Title: Streptomyces coelicolor Histidine phosphatase family protein (SCO1809)

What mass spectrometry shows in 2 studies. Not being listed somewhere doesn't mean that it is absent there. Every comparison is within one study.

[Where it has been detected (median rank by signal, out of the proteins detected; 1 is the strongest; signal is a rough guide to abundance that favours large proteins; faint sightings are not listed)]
- cultured cells — rank 730 of 1900 (2 studies, 620 to 830)

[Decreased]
- strain 2H1I vs wild type — Streptomyces coelicolor colonies grown on SFM agar — 1.5-fold (n=3)
- strain 9H1A vs wild type — Streptomyces coelicolor colonies grown on SFM agar — 1.8-fold (n=3)